Sus scrofa PARD3 (Uncharacterized protein)

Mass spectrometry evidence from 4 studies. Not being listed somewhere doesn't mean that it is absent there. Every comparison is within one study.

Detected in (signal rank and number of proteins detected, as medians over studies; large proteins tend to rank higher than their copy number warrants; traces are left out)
- artery  #190 of 2100 (1 study)
- granulosa cells  #2700 of 4300 (1 study)
- liver  #3700 of 5600 (1 study)
- pancreatic ductal organoids  #5000 of 8300 (1 study)

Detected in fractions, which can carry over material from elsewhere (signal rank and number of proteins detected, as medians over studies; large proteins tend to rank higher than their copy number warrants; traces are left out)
- artery, decellularized extracellular matrix  #420 of 2400 (1 study)